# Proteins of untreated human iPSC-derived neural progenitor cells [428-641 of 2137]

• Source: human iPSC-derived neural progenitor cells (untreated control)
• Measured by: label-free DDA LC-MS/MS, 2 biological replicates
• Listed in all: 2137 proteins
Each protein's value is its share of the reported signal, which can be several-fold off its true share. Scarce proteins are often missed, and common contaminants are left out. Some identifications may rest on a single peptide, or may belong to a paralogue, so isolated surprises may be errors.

{"rank": 428, "gene or accession": "ECE1", "name": "Endothelin-converting enzyme 1", "abundance (%)": 0.037}
{"rank": 429, "gene or accession": "ProteinCenter:sp_canonical[190]", "name": "Q9Y3I0 RNA-splicing ligase RtcB homolog", "abundance (%)": 0.037}
{"rank": 430, "gene or accession": "B2RCT6", "name": "cDNA, FLJ96276, highly similar to Homo sapiens G1 to S phase transition 1 (GSPT1), mRNA", "abundance (%)": 0.037}
{"rank": 431, "gene or accession": "ProteinCenter:sp_canonical[236]", "name": "Q12765 Secernin-1", "abundance (%)": 0.037}
{"rank": 432, "gene or accession": "API5", "name": "Apoptosis inhibitor 5", "abundance (%)": 0.037}
{"rank": 433, "gene or accession": "LARP1", "name": "La-related protein 1", "abundance (%)": 0.037}
{"rank": 434, "gene or accession": "RPL23", "name": "60S ribosomal protein L23", "abundance (%)": 0.037}
{"rank": 435, "gene or accession": "AIFM1", "name": "Apoptosis-inducing factor 1, mitochondrial", "abundance (%)": 0.037}
{"rank": 436, "gene or accession": "TP53BP1", "name": "TP53-binding protein 1", "abundance (%)": 0.036}
{"rank": 437, "gene or accession": "PREP", "name": "Post-proline cleaving enzyme", "abundance (%)": 0.036}
{"rank": 438, "gene or accession": "ITGAV", "name": "ITGAV protein", "abundance (%)": 0.036}
{"rank": 439, "gene or accession": "ProteinCenter:sp_canonical[52]", "name": "Q9Y4G6 Talin-2", "abundance (%)": 0.036}
{"rank": 440, "gene or accession": "CRYAB", "name": "Alpha-crystallin B chain", "abundance (%)": 0.036}
{"rank": 441, "gene or accession": "COPS4", "name": "COP9 signalosome complex subunit 4", "abundance (%)": 0.036}
{"rank": 442, "gene or accession": "B3KUZ8", "name": "Aspartate aminotransferase", "abundance (%)": 0.036}
{"rank": 443, "gene or accession": "ProteinCenter:sp_canonical[348]", "name": "P60900 Proteasome subunit alpha type-6", "abundance (%)": 0.036}
{"rank": 444, "gene or accession": "COPA", "name": "Coatomer subunit alpha", "abundance (%)": 0.036}
{"rank": 445, "gene or accession": "B4DJU4", "name": "cDNA FLJ53344, highly similar to Splicing factor 1", "abundance (%)": 0.036}
{"rank": 446, "gene or accession": "ProteinCenter:sp_canonical[332]", "name": "Q9UHG3 Prenylcysteine oxidase 1", "abundance (%)": 0.036}
{"rank": 447, "gene or accession": "B2RE88", "name": "cDNA, FLJ96465, highly similar to Homo sapiens solute carrier family 25 (mitochondrial carrier", "abundance (%)": 0.036}
{"rank": 448, "gene or accession": "ProteinCenter:sp_canonical[134]", "name": "Q92973 Transportin-1", "abundance (%)": 0.036}
{"rank": 449, "gene or accession": "B3KPV5", "name": "cDNA FLJ32300 fis, clone PROST2002227, highly similar to U3 small nucleolar ribonucleoprotein protein MPP10", "abundance (%)": 0.035}
{"rank": 450, "gene or accession": "ProteinCenter:sp_canonical[2]", "name": "Q8IVF2 Protein AHNAK2", "abundance (%)": 0.035}
{"rank": 451, "gene or accession": "B2R9U2", "name": "Peptidylprolyl isomerase", "abundance (%)": 0.035}
{"rank": 452, "gene or accession": "ProteinCenter:sp_canonical[290]", "name": "P46013 Proliferation marker protein Ki-67", "abundance (%)": 0.035}
{"rank": 453, "gene or accession": "ProteinCenter:sp_canonical[344]", "name": "O43504 Ragulator complex protein LAMTOR5", "abundance (%)": 0.035}
{"rank": 454, "gene or accession": "ProteinCenter:sp_canonical[53]", "name": "Q9HCC0 Methylcrotonoyl-CoA carboxylase beta chain, mitochondrial", "abundance (%)": 0.035}
{"rank": 455, "gene or accession": "ProteinCenter:sp_canonical[309]", "name": "P08754 Guanine nucleotide-binding protein G(i) subunit alpha-3", "abundance (%)": 0.035}
{"rank": 456, "gene or accession": "PTPA", "name": "Serine/threonine-protein phosphatase 2A activator", "abundance (%)": 0.035}
{"rank": 457, "gene or accession": "ProteinCenter:sp_canonical[94]", "name": "P55060 Exportin-2", "abundance (%)": 0.034}
{"rank": 458, "gene or accession": "HNRNPAB", "name": "Heterogeneous nuclear ribonucleoprotein A/B", "abundance (%)": 0.034}
{"rank": 459, "gene or accession": "AP2A2", "name": "AP-2 complex subunit alpha-2", "abundance (%)": 0.034}
{"rank": 460, "gene or accession": "ProteinCenter:sp_canonical[262]", "name": "Q92905 COP9 signalosome complex subunit 5", "abundance (%)": 0.034}
{"rank": 461, "gene or accession": "ProteinCenter:sp_canonical[587]", "name": "Q9BTV4 Transmembrane protein 43", "abundance (%)": 0.034}
{"rank": 462, "gene or accession": "ELAC2", "name": "ElaC homolog protein 2", "abundance (%)": 0.034}
{"rank": 463, "gene or accession": "B4DX93", "name": "cDNA FLJ55471, highly similar to Cytoplasmic dynein 1 intermediate chain 2", "abundance (%)": 0.034}
{"rank": 464, "gene or accession": "HNRNPA2B1", "name": "Heterogeneous nuclear ribonucleoproteins A2/B1", "abundance (%)": 0.034}
{"rank": 465, "gene or accession": "SEC31L1", "name": "SEC31-like 1 (S. cerevisiae), isoform CRA_b", "abundance (%)": 0.034}
{"rank": 466, "gene or accession": "A0A1B0GU92", "name": "Peptidase A1 domain-containing protein", "abundance (%)": 0.034}
{"rank": 467, "gene or accession": "ProteinCenter:sp_canonical[13]", "name": "Q5T4S7 E3 ubiquitin-protein ligase UBR4", "abundance (%)": 0.034}
{"rank": 468, "gene or accession": "TUFM", "name": "Elongation factor Tu, mitochondrial", "abundance (%)": 0.034}
{"rank": 469, "gene or accession": "ACADVL", "name": "Acyl-Coenzyme A dehydrogenase, very long chain, isoform CRA_e", "abundance (%)": 0.033}
{"rank": 470, "gene or accession": "LIMA1", "name": "LIM domain and actin-binding protein 1", "abundance (%)": 0.033}
{"rank": 471, "gene or accession": "HEL-S-55", "name": "Peroxiredoxin-5", "abundance (%)": 0.033}
{"rank": 472, "gene or accession": "B3KQQ0", "name": "Peptidylprolyl isomerase", "abundance (%)": 0.033}
{"rank": 473, "gene or accession": "WASHC2A", "name": "WASH complex subunit 2A", "abundance (%)": 0.033}
{"rank": 474, "gene or accession": "UBE1C", "name": "NEDD8-activating enzyme E1 catalytic subunit", "abundance (%)": 0.033}
{"rank": 475, "gene or accession": "ProteinCenter:sp_canonical[582]", "name": "P61224 Ras-related protein Rap-1b", "abundance (%)": 0.033}
{"rank": 476, "gene or accession": "OXCT", "name": "Succinyl-CoA:3-ketoacid-coenzyme A transferase", "abundance (%)": 0.033}
{"rank": 477, "gene or accession": "ProteinCenter:sp_canonical[153]", "name": "O60216 Double-strand-break repair protein rad21 homolog", "abundance (%)": 0.033}
{"rank": 478, "gene or accession": "ProteinCenter:sp_canonical[191]", "name": "P30038 Delta-1-pyrroline-5-carboxylate dehydrogenase, mitochondrial", "abundance (%)": 0.033}
{"rank": 479, "gene or accession": "ProteinCenter:sp_canonical[323]", "name": "Q9BY32 Inosine triphosphate pyrophosphatase", "abundance (%)": 0.033}
{"rank": 480, "gene or accession": "PRKCA", "name": "Protein kinase C", "abundance (%)": 0.032}
{"rank": 481, "gene or accession": "GATD3B", "name": "Glutamine amidotransferase-like class 1 domain-containing protein 3B, mitochondrial", "abundance (%)": 0.032}
{"rank": 482, "gene or accession": "A8K0T9", "name": "F-actin-capping protein subunit alpha", "abundance (%)": 0.032}
{"rank": 483, "gene or accession": "GARS1", "name": "Glycine--tRNA ligase", "abundance (%)": 0.032}
{"rank": 484, "gene or accession": "B2RDX5", "name": "Threonyl-tRNA synthetase", "abundance (%)": 0.032}
{"rank": 485, "gene or accession": "ProteinCenter:sp_canonical[202]", "name": "P61011 Signal recognition particle subunit SRP54", "abundance (%)": 0.032}
{"rank": 486, "gene or accession": "B2R7C5", "name": "DNA helicase", "abundance (%)": 0.032}
{"rank": 487, "gene or accession": "PSMC6", "name": "26S proteasome regulatory subunit 10B", "abundance (%)": 0.031}
{"rank": 488, "gene or accession": "ProteinCenter:sp_canonical[338]", "name": "P04040 Catalase", "abundance (%)": 0.031}
{"rank": 489, "gene or accession": "ProteinCenter:sp_canonical[144]", "name": "Q52LJ0 Protein FAM98B", "abundance (%)": 0.031}
{"rank": 490, "gene or accession": "NELFB", "name": "Negative elongation factor B", "abundance (%)": 0.031}
{"rank": 491, "gene or accession": "ProteinCenter:sp_canonical[244]", "name": "Q9Y2X3 Nucleolar protein 58", "abundance (%)": 0.031}
{"rank": 492, "gene or accession": "DDX46", "name": "RNA helicase", "abundance (%)": 0.031}
{"rank": 493, "gene or accession": "B4DLP6", "name": "Serine/threonine-protein phosphatase", "abundance (%)": 0.031}
{"rank": 494, "gene or accession": "RPS2", "name": "40S ribosomal protein S2", "abundance (%)": 0.031}
{"rank": 495, "gene or accession": "SFPQ", "name": "SFPQ protein", "abundance (%)": 0.031}
{"rank": 496, "gene or accession": "ProteinCenter:sp_canonical[43]", "name": "Q9Y678 Coatomer subunit gamma-1", "abundance (%)": 0.031}
{"rank": 497, "gene or accession": "B3KMC9", "name": "5'-3' exoribonuclease", "abundance (%)": 0.031}
{"rank": 498, "gene or accession": "B4DKX4", "name": "Programmed cell death protein 4", "abundance (%)": 0.031}
{"rank": 499, "gene or accession": "Q53FG5", "name": "DNA helicase", "abundance (%)": 0.03}
{"rank": 500, "gene or accession": "ETF1", "name": "Eukaryotic peptide chain release factor subunit 1", "abundance (%)": 0.03}
{"rank": 501, "gene or accession": "ProteinCenter:sp_canonical[439]", "name": "P31946 14-3-3 protein beta/alpha", "abundance (%)": 0.03}
{"rank": 502, "gene or accession": "ProteinCenter:sp_canonical[267]", "name": "Q8IXI1 Mitochondrial Rho GTPase 2", "abundance (%)": 0.03}
{"rank": 503, "gene or accession": "ELOA", "name": "Elongin-A", "abundance (%)": 0.03}
{"rank": 504, "gene or accession": "ProteinCenter:sp_canonical[100]", "name": "Q8TCS8 Polyribonucleotide nucleotidyltransferase 1, mitochondrial", "abundance (%)": 0.03}
{"rank": 505, "gene or accession": "CAST", "name": "Calpastatin", "abundance (%)": 0.03}
{"rank": 506, "gene or accession": "NUTF2", "name": "Nuclear transport factor 2", "abundance (%)": 0.03}
{"rank": 507, "gene or accession": "CHERP", "name": "Calcium homeostasis endoplasmic reticulum protein", "abundance (%)": 0.03}
{"rank": 508, "gene or accession": "SEPT7", "name": "Septin-7", "abundance (%)": 0.03}
{"rank": 509, "gene or accession": "ProteinCenter:sp_canonical[607]", "name": "O00151 PDZ and LIM domain protein 1", "abundance (%)": 0.03}
{"rank": 510, "gene or accession": "ProteinCenter:sp_canonical[46]", "name": "Q5JPE7 BOS complex subunit NOMO2", "abundance (%)": 0.029}
{"rank": 511, "gene or accession": "ProteinCenter:sp_canonical[259]", "name": "Q9GZS3 SKI8 subunit of superkiller complex protein", "abundance (%)": 0.029}
{"rank": 512, "gene or accession": "RPL10A", "name": "Ribosomal protein", "abundance (%)": 0.029}
{"rank": 513, "gene or accession": "ProteinCenter:sp_canonical[274]", "name": "P37198 Nuclear pore glycoprotein p62", "abundance (%)": 0.029}
{"rank": 514, "gene or accession": "ProteinCenter:sp_canonical[110]", "name": "P20020 Plasma membrane calcium-transporting ATPase 1", "abundance (%)": 0.029}
{"rank": 515, "gene or accession": "ProteinCenter:sp_canonical[120]", "name": "Q6YN16 Hydroxysteroid dehydrogenase-like protein 2", "abundance (%)": 0.029}
{"rank": 516, "gene or accession": "ProteinCenter:sp_canonical[172]", "name": "P31150 Rab GDP dissociation inhibitor alpha", "abundance (%)": 0.029}
{"rank": 517, "gene or accession": "A8K5M4", "name": "Non-specific serine/threonine protein kinase", "abundance (%)": 0.029}
{"rank": 518, "gene or accession": "DDX20", "name": "RNA helicase", "abundance (%)": 0.029}
{"rank": 519, "gene or accession": "ProteinCenter:sp_canonical[449]", "name": "Q9NYB0 Telomeric repeat-binding factor 2-interacting protein 1", "abundance (%)": 0.029}
{"rank": 520, "gene or accession": "B4DXU3", "name": "cDNA FLJ54989, highly similar to Mitochondrial import receptor subunit TOM34", "abundance (%)": 0.029}
{"rank": 521, "gene or accession": "A8K6I4", "name": "cDNA FLJ76877, highly similar to Homo sapiens superkiller viralicidic activity 2-like 2 (SKIV2L2), mRNA", "abundance (%)": 0.029}
{"rank": 522, "gene or accession": "TRIM25", "name": "E3 ubiquitin/ISG15 ligase TRIM25", "abundance (%)": 0.029}
{"rank": 523, "gene or accession": "ProteinCenter:sp_canonical[182]", "name": "P49736 DNA replication licensing factor MCM2", "abundance (%)": 0.029}
{"rank": 524, "gene or accession": "ProteinCenter:sp_canonical[464]", "name": "O95747 Serine/threonine-protein kinase OSR1", "abundance (%)": 0.028}
{"rank": 525, "gene or accession": "ProteinCenter:sp_canonical[448]", "name": "O75934 Pre-mRNA-splicing factor SPF27", "abundance (%)": 0.028}
{"rank": 526, "gene or accession": "ProteinCenter:sp_canonical[73]", "name": "P04844 Dolichyl-diphosphooligosaccharide--protein glycosyltransferase subunit 2", "abundance (%)": 0.028}
{"rank": 527, "gene or accession": "ProteinCenter:sp_canonical[459]", "name": "Q6FI81 Anamorsin", "abundance (%)": 0.028}
{"rank": 528, "gene or accession": "PSPC1", "name": "Paraspeckle component 1, isoform CRA_b", "abundance (%)": 0.028}
{"rank": 529, "gene or accession": "A0A140VKE1", "name": "UTP--glucose-1-phosphate uridylyltransferase", "abundance (%)": 0.028}
{"rank": 530, "gene or accession": "ECI1", "name": "DCI protein", "abundance (%)": 0.028}
{"rank": 531, "gene or accession": "METTL7B", "name": "Methyltransferase-like protein 7B", "abundance (%)": 0.028}
{"rank": 532, "gene or accession": "Q8N995", "name": "3-hydroxy-3-methylglutaryl coenzyme A synthase", "abundance (%)": 0.028}
{"rank": 533, "gene or accession": "LMNA", "name": "Prelamin-A/C", "abundance (%)": 0.028}
{"rank": 534, "gene or accession": "ProteinCenter:sp_canonical[643]", "name": "Q9BRX8 Peroxiredoxin-like 2A", "abundance (%)": 0.028}
{"rank": 535, "gene or accession": "ProteinCenter:sp_canonical[242]", "name": "Q9H8H0 Nucleolar protein 11", "abundance (%)": 0.028}
{"rank": 536, "gene or accession": "CHORDC1", "name": "Cysteine and histidine-rich domain (CHORD)-containing 1, isoform CRA_c", "abundance (%)": 0.028}
{"rank": 537, "gene or accession": "ProteinCenter:sp_canonical[434]", "name": "P62140 Serine/threonine-protein phosphatase PP1-beta catalytic subunit", "abundance (%)": 0.028}
{"rank": 538, "gene or accession": "ProteinCenter:sp_canonical[246]", "name": "P27695 DNA-(apurinic or apyrimidinic site) endonuclease", "abundance (%)": 0.028}
{"rank": 539, "gene or accession": "ProteinCenter:sp_canonical[266]", "name": "P28074 Proteasome subunit beta type-5", "abundance (%)": 0.027}
{"rank": 540, "gene or accession": "FARSA", "name": "Phenylalanine--tRNA ligase alpha subunit", "abundance (%)": 0.027}
{"rank": 541, "gene or accession": "ProteinCenter:sp_canonical[316]", "name": "Q99471 Prefoldin subunit 5", "abundance (%)": 0.027}
{"rank": 542, "gene or accession": "ProteinCenter:sp_canonical[188]", "name": "O43776 Asparagine--tRNA ligase, cytoplasmic", "abundance (%)": 0.027}
{"rank": 543, "gene or accession": "MRPL45", "name": "39S ribosomal protein L45, mitochondrial", "abundance (%)": 0.027}
{"rank": 544, "gene or accession": "GNL3", "name": "Guanine nucleotide-binding protein-like 3", "abundance (%)": 0.027}
{"rank": 545, "gene or accession": "DCTN1", "name": "Dynactin subunit 1", "abundance (%)": 0.027}
{"rank": 546, "gene or accession": "ProteinCenter:sp_canonical[124]", "name": "P08133 Annexin A6", "abundance (%)": 0.027}
{"rank": 547, "gene or accession": "ProteinCenter:sp_canonical[132]", "name": "Q9BUF5 Tubulin beta-6 chain", "abundance (%)": 0.027}
{"rank": 548, "gene or accession": "ProteinCenter:sp_canonical[127]", "name": "Q13308 Inactive tyrosine-protein kinase 7", "abundance (%)": 0.027}
{"rank": 549, "gene or accession": "ProteinCenter:sp_canonical[26]", "name": "P49792 E3 SUMO-protein ligase RanBP2", "abundance (%)": 0.027}
{"rank": 550, "gene or accession": "ProteinCenter:sp_canonical[250]", "name": "P09110 3-ketoacyl-CoA thiolase, peroxisomal", "abundance (%)": 0.027}
{"rank": 551, "gene or accession": "B7Z2E2", "name": "cDNA FLJ54671, highly similar to Calcium-binding mitochondrial carrier protein Aralar2", "abundance (%)": 0.027}
{"rank": 552, "gene or accession": "ProteinCenter:sp_canonical[438]", "name": "Q9UHX1 Poly(U)-binding-splicing factor PUF60", "abundance (%)": 0.027}
{"rank": 553, "gene or accession": "ProteinCenter:sp_canonical[252]", "name": "Q7L2H7 Eukaryotic translation initiation factor 3 subunit M", "abundance (%)": 0.026}
{"rank": 554, "gene or accession": "ProteinCenter:sp_canonical[289]", "name": "Q9NZJ4 Sacsin", "abundance (%)": 0.026}
{"rank": 555, "gene or accession": "ADH5", "name": "S-(hydroxymethyl)glutathione dehydrogenase", "abundance (%)": 0.026}
{"rank": 556, "gene or accession": "B2R7M3", "name": "Aminoacyl tRNA synthase complex-interacting multifunctional protein 2", "abundance (%)": 0.026}
{"rank": 557, "gene or accession": "PGAM1", "name": "Phosphoglycerate mutase", "abundance (%)": 0.026}
{"rank": 558, "gene or accession": "ProteinCenter:sp_canonical[458]", "name": "P56537 Eukaryotic translation initiation factor 6", "abundance (%)": 0.026}
{"rank": 559, "gene or accession": "SARNP", "name": "SAP domain-containing ribonucleoprotein", "abundance (%)": 0.026}
{"rank": 560, "gene or accession": "SARS1", "name": "Seryl-tRNA synthetase", "abundance (%)": 0.026}
{"rank": 561, "gene or accession": "RPS21", "name": "40S ribosomal protein S21", "abundance (%)": 0.026}
{"rank": 562, "gene or accession": "B3KQ33", "name": "cDNA FLJ32715 fis, clone TESTI2000784, highly similar to Importin-4", "abundance (%)": 0.026}
{"rank": 563, "gene or accession": "PFKM", "name": "Phosphofructokinase muscle isoform 2", "abundance (%)": 0.025}
{"rank": 564, "gene or accession": "ProteinCenter:sp_canonical[196]", "name": "P12107 Collagen alpha-1(XI) chain", "abundance (%)": 0.025}
{"rank": 565, "gene or accession": "HSPA4L", "name": "Heat shock 70 kDa protein 4L", "abundance (%)": 0.025}
{"rank": 566, "gene or accession": "ProteinCenter:sp_canonical[205]", "name": "O43865 S-adenosylhomocysteine hydrolase-like protein 1", "abundance (%)": 0.025}
{"rank": 567, "gene or accession": "ProteinCenter:sp_canonical[645]", "name": "Q8N668 COMM domain-containing protein 1", "abundance (%)": 0.025}
{"rank": 568, "gene or accession": "SET", "name": "SET translocation (Myeloid leukemia-associated), isoform CRA_b", "abundance (%)": 0.025}
{"rank": 569, "gene or accession": "NUP214", "name": "Nuclear pore complex protein Nup214", "abundance (%)": 0.025}
{"rank": 570, "gene or accession": "IGF2BP2", "name": "Insulin-like growth factor 2 mRNA-binding protein 2", "abundance (%)": 0.025}
{"rank": 571, "gene or accession": "B7Z1C5", "name": "Glutathione synthetase", "abundance (%)": 0.024}
{"rank": 572, "gene or accession": "A0A4D6J698", "name": "Mena delta 11a", "abundance (%)": 0.024}
{"rank": 573, "gene or accession": "SAP30BP", "name": "SAP30-binding protein", "abundance (%)": 0.024}
{"rank": 574, "gene or accession": "TMED7-TICAM2", "name": "Protein TMED7-TICAM2", "abundance (%)": 0.024}
{"rank": 575, "gene or accession": "ProteinCenter:sp_canonical[616]", "name": "P61106 Ras-related protein Rab-14", "abundance (%)": 0.024}
{"rank": 576, "gene or accession": "ECHS1", "name": "Enoyl Coenzyme A hydratase, short chain, 1, mitochondrial", "abundance (%)": 0.024}
{"rank": 577, "gene or accession": "ProteinCenter:sp_canonical[123]", "name": "O15031 Plexin-B2", "abundance (%)": 0.024}
{"rank": 578, "gene or accession": "ProteinCenter:sp_canonical[185]", "name": "O00232 26S proteasome non-ATPase regulatory subunit 12", "abundance (%)": 0.024}
{"rank": 579, "gene or accession": "A8K9A4", "name": "cDNA FLJ75154, highly similar to Homo sapiens heterogeneous nuclear ribonucleoprotein C (C1/C2), mRNA", "abundance (%)": 0.024}
{"rank": 580, "gene or accession": "CTNND1", "name": "Catenin delta-1", "abundance (%)": 0.024}
{"rank": 581, "gene or accession": "ProteinCenter:sp_canonical[505]", "name": "Q13867 Bleomycin hydrolase", "abundance (%)": 0.024}
{"rank": 582, "gene or accession": "ProteinCenter:sp_canonical[118]", "name": "Q9UMS4 Pre-mRNA-processing factor 19", "abundance (%)": 0.024}
{"rank": 583, "gene or accession": "DLST", "name": "Dihydrolipoyllysine-residue succinyltransferase component of 2-oxoglutarate dehydrogenase complex, mitochondrial", "abundance (%)": 0.023}
{"rank": 584, "gene or accession": "SOD2", "name": "Superoxide dismutase", "abundance (%)": 0.023}
{"rank": 585, "gene or accession": "ProteinCenter:sp_canonical[81]", "name": "Q10567 AP-1 complex subunit beta-1", "abundance (%)": 0.023}
{"rank": 586, "gene or accession": "ProteinCenter:sp_canonical[183]", "name": "Q8NBX0 Saccharopine dehydrogenase-like oxidoreductase", "abundance (%)": 0.023}
{"rank": 587, "gene or accession": "PSMD14", "name": "26S proteasome regulatory subunit RPN11", "abundance (%)": 0.023}
{"rank": 588, "gene or accession": "ProteinCenter:sp_canonical[147]", "name": "Q9NR30 Nucleolar RNA helicase 2", "abundance (%)": 0.023}
{"rank": 589, "gene or accession": "EIF3D", "name": "Eukaryotic translation initiation factor 3 subunit D", "abundance (%)": 0.023}
{"rank": 590, "gene or accession": "ARCN1", "name": "Coatomer subunit delta", "abundance (%)": 0.023}
{"rank": 591, "gene or accession": "ProteinCenter:sp_canonical[104]", "name": "Q9Y5B9 FACT complex subunit SPT16", "abundance (%)": 0.023}
{"rank": 592, "gene or accession": "ProteinCenter:sp_canonical[195]", "name": "Q96CS3 FAS-associated factor 2", "abundance (%)": 0.023}
{"rank": 593, "gene or accession": "GFM1", "name": "Elongation factor G, mitochondrial", "abundance (%)": 0.023}
{"rank": 594, "gene or accession": "GOLGA2", "name": "Golgin subfamily A member 2", "abundance (%)": 0.023}
{"rank": 595, "gene or accession": "B4DWX3", "name": "Importin subunit alpha", "abundance (%)": 0.023}
{"rank": 596, "gene or accession": "ProteinCenter:sp_canonical[446]", "name": "Q9C005 Protein dpy-30 homolog", "abundance (%)": 0.023}
{"rank": 597, "gene or accession": "ProteinCenter:sp_canonical[74]", "name": "P27824 Calnexin", "abundance (%)": 0.023}
{"rank": 598, "gene or accession": "ITGB4", "name": "Integrin beta", "abundance (%)": 0.022}
{"rank": 599, "gene or accession": "ProteinCenter:sp_canonical[590]", "name": "P63172 Dynein light chain Tctex-type 1", "abundance (%)": 0.022}
{"rank": 600, "gene or accession": "ProteinCenter:sp_canonical[359]", "name": "P49773 Adenosine 5'-monophosphoramidase HINT1", "abundance (%)": 0.022}
{"rank": 601, "gene or accession": "ProteinCenter:sp_canonical[326]", "name": "O96019 Actin-like protein 6A", "abundance (%)": 0.022}
{"rank": 602, "gene or accession": "A0A223PQH6", "name": "Host cell factor 1", "abundance (%)": 0.022}
{"rank": 603, "gene or accession": "ProteinCenter:sp_canonical[48]", "name": "Q13085 Acetyl-CoA carboxylase 1", "abundance (%)": 0.022}
{"rank": 604, "gene or accession": "FEN1", "name": "Flap endonuclease 1", "abundance (%)": 0.022}
{"rank": 605, "gene or accession": "A8K492", "name": "Methionine--tRNA ligase, cytoplasmic", "abundance (%)": 0.022}
{"rank": 606, "gene or accession": "GPX1", "name": "Glutathione peroxidase", "abundance (%)": 0.022}
{"rank": 607, "gene or accession": "ProteinCenter:sp_canonical[93]", "name": "Q5JTZ9 Alanine--tRNA ligase, mitochondrial", "abundance (%)": 0.022}
{"rank": 608, "gene or accession": "B3KT18", "name": "Glutamate dehydrogenase", "abundance (%)": 0.022}
{"rank": 609, "gene or accession": "A8K7Q1", "name": "Nucleobindin-1", "abundance (%)": 0.022}
{"rank": 610, "gene or accession": "B2R8A2", "name": "cDNA, FLJ93804, highly similar to Homo sapiens gp25L2 protein (HSGP25L2G), mRNA", "abundance (%)": 0.022}
{"rank": 611, "gene or accession": "A0A384N6H6", "name": "Septin-2", "abundance (%)": 0.022}
{"rank": 612, "gene or accession": "P4HA1", "name": "Procollagen-proline 4-dioxygenase", "abundance (%)": 0.022}
{"rank": 613, "gene or accession": "ProteinCenter:sp_canonical[220]", "name": "Q14789 Golgin subfamily B member 1", "abundance (%)": 0.022}
{"rank": 614, "gene or accession": "ProteinCenter:sp_canonical[261]", "name": "Q96HY6 DDRGK domain-containing protein 1", "abundance (%)": 0.022}
{"rank": 615, "gene or accession": "HADHB", "name": "Trifunctional enzyme subunit beta, mitochondrial", "abundance (%)": 0.022}
{"rank": 616, "gene or accession": "EIF3G", "name": "Eukaryotic translation initiation factor 3 subunit G", "abundance (%)": 0.022}
{"rank": 617, "gene or accession": "COQ9", "name": "Ubiquinone biosynthesis protein", "abundance (%)": 0.022}
{"rank": 618, "gene or accession": "ProteinCenter:sp_canonical[155]", "name": "Q9NZM1 Myoferlin", "abundance (%)": 0.022}
{"rank": 619, "gene or accession": "ProteinCenter:sp_canonical[112]", "name": "P32119 Peroxiredoxin-2", "abundance (%)": 0.022}
{"rank": 620, "gene or accession": "HSPB1", "name": "Heat shock protein beta-1", "abundance (%)": 0.021}
{"rank": 621, "gene or accession": "B4DHR2", "name": "Nucleolar GTP-binding protein 1", "abundance (%)": 0.021}
{"rank": 622, "gene or accession": "ProteinCenter:sp_canonical[314]", "name": "Q96B26 Exosome complex component RRP43", "abundance (%)": 0.021}
{"rank": 623, "gene or accession": "B4DJQ5", "name": "Glucosidase 2 subunit beta", "abundance (%)": 0.021}
{"rank": 624, "gene or accession": "RAB1B", "name": "Ras-related protein Rab-1B", "abundance (%)": 0.021}
{"rank": 625, "gene or accession": "ProteinCenter:sp_canonical[258]", "name": "P31689 DnaJ homolog subfamily A member 1", "abundance (%)": 0.021}
{"rank": 626, "gene or accession": "ProteinCenter:sp_canonical[363]", "name": "Q12792 Twinfilin-1", "abundance (%)": 0.021}
{"rank": 627, "gene or accession": "ProteinCenter:sp_canonical[239]", "name": "Q92665 28S ribosomal protein S31, mitochondrial", "abundance (%)": 0.021}
{"rank": 628, "gene or accession": "PRPF31", "name": "Pre-mRNA-processing factor 31", "abundance (%)": 0.021}
{"rank": 629, "gene or accession": "ProteinCenter:sp_canonical[608]", "name": "Q9NQ50 39S ribosomal protein L40, mitochondrial", "abundance (%)": 0.021}
{"rank": 630, "gene or accession": "RAE1", "name": "Rae1 protein homolog", "abundance (%)": 0.021}
{"rank": 631, "gene or accession": "Q6ZTI3", "name": "cDNA FLJ44621 fis, clone BRACE2016896, highly similar to Lysyl-tRNA synthetase", "abundance (%)": 0.021}
{"rank": 632, "gene or accession": "ProteinCenter:sp_canonical[257]", "name": "Q15691 Microtubule-associated protein RP/EB family member 1", "abundance (%)": 0.021}
{"rank": 633, "gene or accession": "ProteinCenter:sp_canonical[583]", "name": "Q15942 Zyxin", "abundance (%)": 0.021}
{"rank": 634, "gene or accession": "PCMT1", "name": "Protein-L-isoaspartate O-methyltransferase", "abundance (%)": 0.021}
{"rank": 635, "gene or accession": "EIF3K", "name": "Eukaryotic translation initiation factor 3 subunit K", "abundance (%)": 0.021}
{"rank": 636, "gene or accession": "MYL6", "name": "Myosin light polypeptide 6", "abundance (%)": 0.021}
{"rank": 637, "gene or accession": "TSR1", "name": "Pre-rRNA-processing protein TSR1 homolog", "abundance (%)": 0.021}
{"rank": 638, "gene or accession": "ProteinCenter:sp_canonical[634]", "name": "O95881 Thioredoxin domain-containing protein 12", "abundance (%)": 0.021}
{"rank": 639, "gene or accession": "ProteinCenter:sp_canonical[283]", "name": "P10155 RNA-binding protein RO60", "abundance (%)": 0.021}
{"rank": 640, "gene or accession": "ProteinCenter:sp_canonical[255]", "name": "Q6P587 Acylpyruvase FAHD1, mitochondrial", "abundance (%)": 0.021}
{"rank": 641, "gene or accession": "DHODH", "name": "Dihydroorotate dehydrogenase (quinone), mitochondrial", "abundance (%)": 0.021}